Title: Cricetulus griseus I79_012206 (Microtubule-actin cross-linking factor 1, isoform 4) [G3HN72]

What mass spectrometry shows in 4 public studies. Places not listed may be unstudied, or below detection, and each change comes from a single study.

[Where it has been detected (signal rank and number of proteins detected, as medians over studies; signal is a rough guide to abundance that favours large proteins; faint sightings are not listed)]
- CHO-K1 cells | no. 970 of 4400 (3 studies, 580 to 1000)
- CHO-K1GS cells | no. 1900 of 4700 (1 study)

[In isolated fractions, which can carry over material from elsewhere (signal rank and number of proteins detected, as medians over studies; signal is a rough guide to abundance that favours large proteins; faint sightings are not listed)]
- CHO cells, subcellular fractions pooled | no. 1400 of 4600 (1 study)